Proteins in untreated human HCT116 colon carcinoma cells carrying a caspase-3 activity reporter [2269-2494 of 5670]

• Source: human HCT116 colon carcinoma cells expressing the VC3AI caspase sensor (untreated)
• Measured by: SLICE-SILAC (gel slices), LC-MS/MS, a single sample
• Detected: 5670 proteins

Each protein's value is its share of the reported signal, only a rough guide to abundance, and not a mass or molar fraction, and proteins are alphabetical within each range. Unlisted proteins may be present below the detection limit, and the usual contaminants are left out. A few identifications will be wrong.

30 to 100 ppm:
• ABI1, Abl interactor 1
• ACAA1, 3-ketoacyl-CoA thiolase, peroxisomal
• ACADSB, Short/branched chain specific acyl-CoA dehydrogenase, mitochondrial
• ACSS2, Acetyl-coenzyme A synthetase, cytoplasmic
• ADPRS, ADP-ribosylhydrolase ARH3
• AHNAK2, Protein AHNAK2
• AIFM2, Ferroptosis suppressor protein 1
• ALG2, Alpha-1,3/1,6-mannosyltransferase ALG2
• ANAPC1, Anaphase-promoting complex subunit 1
• ANKFY1, Rabankyrin-5
• APOBEC3B, DNA dC->dU-editing enzyme APOBEC-3B
• AQR, RNA helicase aquarius
• ARFGAP1, ADP-ribosylation factor GTPase-activating protein 1
• ARHGEF7, Rho guanine nucleotide exchange factor 7
• ASCC3, Activating signal cointegrator 1 complex subunit 3
• ASF1A, Histone chaperone ASF1A
• ATAD3B, ATPase family AAA domain-containing protein 3B
• ATL2, Atlastin-2
• ATP6V1H, V-type proton ATPase subunit H
• BAZ2A, Bromodomain adjacent to zinc finger domain protein 2A
• BCAS2, Pre-mRNA-splicing factor SPF27
• BCL2L1, Bcl-2-like protein 1
• BDH1, D-beta-hydroxybutyrate dehydrogenase, mitochondrial
• BRD2, Bromodomain-containing protein 2
• CASP8, Caspase-8
• CD151, CD151 antigen
• CD2BP2, CD2 antigen cytoplasmic tail-binding protein 2
• CDC23, Cell division cycle protein 23 homolog
• CDK7, Cyclin-dependent kinase 7
• CDK9, Cyclin-dependent kinase 9
• CELF1, CUGBP Elav-like family member 1
• CHAMP1, Chromosome alignment-maintaining phosphoprotein 1
• CHD1, Chromodomain-helicase-DNA-binding protein 1
• CHMP4B, Charged multivesicular body protein 4b
• CHMP5, Charged multivesicular body protein 5
• CIAO1, Probable cytosolic iron-sulfur protein assembly protein CIAO1
• CLPTM1, Putative lipid scramblase CLPTM1
• CLTB, Clathrin light chain B
• CMAS, N-acylneuraminate cytidylyltransferase
• COX17, Cytochrome c oxidase copper chaperone
• CPS1, Carbamoyl-phosphate synthase [ammonia], mitochondrial
• CRACD, Capping protein-inhibiting regulator of actin dynamics
• CTNNBL1, Beta-catenin-like protein 1
• CWC22, Pre-mRNA-splicing factor CWC22 homolog
• CWF19L1, CWF19-like protein 1
• DARS2, Aspartate--tRNA ligase, mitochondrial
• DBR1, Lariat debranching enzyme
• DCTD, Deoxycytidylate deaminase
• DDAH2, Putative hydrolase DDAH2
• DDB2, DNA damage-binding protein 2
• DDX41, Probable ATP-dependent RNA helicase DDX41
• DERA, Deoxyribose-phosphate aldolase
• DERL1, Derlin-1
• DHODH, Dihydroorotate dehydrogenase (quinone), mitochondrial
• DOCK5, Dedicator of cytokinesis protein 5
• DOCK9, Dedicator of cytokinesis protein 9
• DPM3, Dolichol-phosphate mannosyltransferase subunit 3
• DYNLT1, Dynein light chain Tctex-type 1
• EDC3, Enhancer of mRNA-decapping protein 3
• EGFR, Epidermal growth factor receptor
• EIF2B5, Translation initiation factor eIF2B subunit epsilon
• EML3, Echinoderm microtubule-associated protein-like 3
• EPN2, Epsin-2
• ERCC6L, DNA excision repair protein ERCC-6-like
• ERGIC1, Endoplasmic reticulum-Golgi intermediate compartment protein 1
• EXOC5, Exocyst complex component 5
• EXOC7, Exocyst complex component 7
• EXOSC9, Exosome complex component RRP45
• FAM83H, Protein FAM83H
• FBXO22, F-box only protein 22
• FECH, Ferrochelatase, mitochondrial
• FKBP8, Peptidyl-prolyl cis-trans isomerase FKBP8
• FNTA, Protein farnesyltransferase/geranylgeranyltransferase type-1 subunit alpha
• GAA, Lysosomal alpha-glucosidase
• GAMT, Guanidinoacetate N-methyltransferase
• GATAD2B, Transcriptional repressor p66-beta
• GIPC1, PDZ domain-containing protein GIPC1
• GLRX5, Glutaredoxin-related protein 5, mitochondrial
• GMPPB, Mannose-1-phosphate guanylyltransferase catalytic subunit beta
• GPD1L, Glycerol-3-phosphate dehydrogenase 1-like protein
• GPKOW, G-patch domain and KOW motifs-containing protein
• GSK3A, Glycogen synthase kinase-3 alpha
• GTF2B, Transcription initiation factor IIB
• HEATR6, HEAT repeat-containing protein 6
• HEBP1, Heme-binding protein 1
• HEBP2, Heme-binding protein 2
• HELLS, Lymphoid-specific helicase
• HINT2, Adenosine 5'-monophosphoramidase HINT2
• HLA-A, HLA class I histocompatibility antigen, A alpha chain
• HMBS, Porphobilinogen deaminase
• HNRNPH2, Heterogeneous nuclear ribonucleoprotein H2
• HSPA12A, Heat shock 70 kDa protein 12A
• IFIT5, Interferon-induced protein with tetratricopeptide repeats 5
• IKBIP, Inhibitor of nuclear factor kappa-B kinase-interacting protein
• ILK, Scaffold protein ILK
• IMPDH1, Inosine-5'-monophosphate dehydrogenase 1
• IPO8, Importin-8
• IVD, Isovaleryl-CoA dehydrogenase, mitochondrial
• KLC3, Kinesin light chain 3
• L2HGDH, L-2-hydroxyglutarate dehydrogenase, mitochondrial
• LACTB2, Endoribonuclease LACTB2
• LAMTOR3, Ragulator complex protein LAMTOR3
• LAMTOR5, Ragulator complex protein LAMTOR5
• LIG1, DNA ligase 1
• LSM7, U6 snRNA-associated Sm-like protein LSm7
• LYN, Tyrosine-protein kinase Lyn
• LYPLA2, Acyl-protein thioesterase 2
• MACROD1, ADP-ribose glycohydrolase MACROD1
• MARCKSL1, MARCKS-related protein
• MARK2, Serine/threonine-protein kinase MARK2
• MCCC2, Methylcrotonoyl-CoA carboxylase beta chain, mitochondrial
• METTL3, N(6)-adenosine-methyltransferase catalytic subunit METTL3
• MFF, Mitochondrial fission factor
• MRPL21, Large ribosomal subunit protein bL21m
• MRPL24, Large ribosomal subunit protein uL24m
• MRPL28, Large ribosomal subunit protein bL28m
• MRPL49, Large ribosomal subunit protein mL49
• MRPS18B, Small ribosomal subunit protein mS40
• MRPS5, Small ribosomal subunit protein uS5m
• MRPS9, Small ribosomal subunit protein uS9m
• MSI2, RNA-binding protein Musashi homolog 2
• MTERF3, Transcription termination factor 3, mitochondrial
• NAGK, N-acetyl-D-glucosamine kinase
• NARS2, Asparaginyl-tRNA synthetase
• NCBP2, Nuclear cap-binding protein subunit 2
• NCDN, Neurochondrin
• NCOA5, Nuclear receptor coactivator 5
• NDRG1, Protein NDRG1
• NDUFA12, NADH dehydrogenase [ubiquinone] 1 alpha subcomplex subunit 12
• NDUFB1, NADH dehydrogenase [ubiquinone] 1 beta subcomplex subunit 1
• NDUFB11, NADH dehydrogenase [ubiquinone] 1 beta subcomplex subunit 11, mitochondrial
• NDUFB9, NADH dehydrogenase [ubiquinone] 1 beta subcomplex subunit 9
• NDUFV2, NADH dehydrogenase [ubiquinone] flavoprotein 2, mitochondrial
• NFKB1, Nuclear factor NF-kappa-B p105 subunit
• NFU1, NFU1 iron-sulfur cluster scaffold homolog, mitochondrial
• NHP2, H/ACA ribonucleoprotein complex subunit 2
• NOA1, Nitric oxide-associated protein 1
• NOP53, Ribosome biogenesis protein NOP53
• NRBP1, Nuclear receptor-binding protein
• NUDCD3, NudC domain-containing protein 3
• PALD1, Paladin
• PALS2, Protein PALS2
• PARN, Poly(A)-specific ribonuclease PARN
• PAXX, Protein PAXX
• PEX14, Peroxisomal membrane protein PEX14
• PGRMC1, Membrane-associated progesterone receptor component 1
• PIP4K2C, Phosphatidylinositol 5-phosphate 4-kinase type-2 gamma
• PKN1, Serine/threonine-protein kinase N1
• PLPBP, Pyridoxal phosphate homeostasis protein
• PLXNB2, Plexin-B2
• POLE3, DNA polymerase epsilon subunit 3
• PPFIA1, Liprin-alpha-1
• PPM1A, Protein phosphatase 1A
• PPP4R2, Serine/threonine-protein phosphatase 4 regulatory subunit 2
• PPP6R2, Serine/threonine-protein phosphatase 6 regulatory subunit 2
• PRIM2, DNA primase large subunit
• PSME4, Proteasome activator complex subunit 4
• PYCR3, Pyrroline-5-carboxylate reductase 3
• QTRT2, Queuine tRNA-ribosyltransferase accessory subunit 2
• RAB11FIP1, Rab11 family-interacting protein 1
• RAB18, Ras-related protein Rab-18
• RAB25, Ras-related protein Rab-25
• RAB5B, Ras-related protein Rab-5B
• RCL1, RNA 3'-terminal phosphate cyclase-like protein
• RHEB, GTP-binding protein Rheb
• RHOF, Rho-related GTP-binding protein RhoF
• RIC8A, Chaperone Ric-8A
• RIGI, Antiviral innate immune response receptor RIG-I
• RIN1, Ras and Rab interactor 1
• RIOX2, Ribosomal oxygenase 2
• RIPK1, Receptor-interacting serine/threonine-protein kinase 1
• RTKN, Rhotekin
• SDCBP, Syntenin-1
• SEC16A, Protein transport protein Sec16A
• SEH1L, Nucleoporin SEH1
• SERPINB9, Serpin B9
• SETD3, Actin-histidine N-methyltransferase
• SFXN3, Sideroflexin-3
• SH3KBP1, SH3 domain-containing kinase-binding protein 1
• SHPK, Sedoheptulokinase
• SKIC8, Superkiller complex protein 8
• SLC16A1, Monocarboxylate transporter 1
• SLC25A13, Electrogenic aspartate/glutamate antiporter SLC25A13, mitochondrial
• SLK, STE20-like serine/threonine-protein kinase
• SMN1, Survival motor neuron protein
• SPATS2L, SPATS2-like protein
• SSU72, RNA polymerase II subunit A C-terminal domain phosphatase SSU72
• STIM1, Stromal interaction molecule 1
• STK3, Serine/threonine-protein kinase 3
• STX12, Syntaxin-12
• TBC1D15, TBC1 domain family member 15
• TBC1D24, TBC1 domain family member 24
• TFB2M, Dimethyladenosine transferase 2, mitochondrial
• THG1L, Probable tRNA(His) guanylyltransferase
• THOC1, THO complex subunit 1
• THOC6, THO complex subunit 6
• THYN1, Thymocyte nuclear protein 1
• TM9SF2, Transmembrane 9 superfamily member 2
• TMED4, Transmembrane emp24 domain-containing protein 4
• TOMM20, Mitochondrial import receptor subunit TOM20 homolog
• TRIM32, E3 ubiquitin-protein ligase TRIM32
• TRIOBP, TRIO and F-actin-binding protein
• TTC27, Tetratricopeptide repeat protein 27
• TUBB2B, Tubulin beta-2B chain
• TUBB4A, Tubulin beta-4A chain
• UBE2E2, Ubiquitin-conjugating enzyme E2 E2
• UBE2G1, Ubiquitin-conjugating enzyme E2 G1
• UBE2H, Ubiquitin-conjugating enzyme E2 H
• UBE4A, Ubiquitin conjugation factor E4 A
• UBLCP1, Ubiquitin-like domain-containing CTD phosphatase 1
• UBQLN4, Ubiquilin-4
• UBXN7, UBX domain-containing protein 7
• URB2, Unhealthy ribosome biogenesis protein 2 homolog
• VAMP8, Vesicle-associated membrane protein 8
• WDR11, WD repeat-containing protein 11
• WDR55, WD repeat-containing protein 55
• XPNPEP3, Xaa-Pro aminopeptidase 3
• XRCC1, DNA repair protein XRCC1
• YME1L1, ATP-dependent zinc metalloprotease YME1L1
• YRDC, Threonylcarbamoyl-AMP synthase
• YTHDC2, 3'-5' RNA helicase YTHDC2
• ZNG1A/ZNG1B, Zinc-regulated GTPase metalloprotein activator 1A
• ZW10, Centromere/kinetochore protein zw10 homolog

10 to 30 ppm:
• DCAF7, DDB1- and CUL4-associated factor 7
• MYO5A, Unconventional myosin-Va
• NDUFS6, NADH dehydrogenase [ubiquinone] iron-sulfur protein 6, mitochondrial